## FOXP3 Forkhead box protein P3 in Homo sapiens [Q9BZS1]

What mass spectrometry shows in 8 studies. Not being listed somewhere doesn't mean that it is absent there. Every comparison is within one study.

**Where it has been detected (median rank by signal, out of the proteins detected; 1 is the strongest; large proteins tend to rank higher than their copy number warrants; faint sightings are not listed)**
• regulatory T cells	no. 1200 of 3100 (1 study)
• CD4+ T cells	no. 4200 of 7700 (2 studies, 3900 to 4500)
• TIG-3 cells	no. 4100 of 6700 (1 study)
• HEK293T cells	no. 6000 of 9100 (2 studies, 5800 to 6200)

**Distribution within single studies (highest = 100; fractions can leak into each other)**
• TALL-104 cells 100, A3 cells 18, NALL-1 cells 14, COG-LL-355h cells 14, down to KARPAS-45 cells 12

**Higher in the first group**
• stimulation (anti-CD3/CD28, IL-12, IL-18, 18 h) vs IL-2 only — IL-2 expanded human MAIT cells isolated from blood and cultured — 1.7-fold (n=4)